# Macaca mulatta SEPTIN4 – Septin 4

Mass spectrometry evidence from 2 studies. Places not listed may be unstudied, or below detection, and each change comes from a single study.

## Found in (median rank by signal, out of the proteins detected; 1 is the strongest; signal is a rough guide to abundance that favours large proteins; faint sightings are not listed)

* supramarginal gyrus — no. 320 of 6200 (1 study)
* frontal pole — no. 320 of 6000 (1 study)
* superior temporal gyrus — no. 320 of 6000 (1 study)
* hippocampus — no. 380 of 5800 (1 study)
* hypothalamus — no. 600 of 6100 (1 study)
* dorsolateral prefrontal cortex — no. 700 of 1100 (1 study)
* primary visual cortex — no. 810 of 1200 (1 study)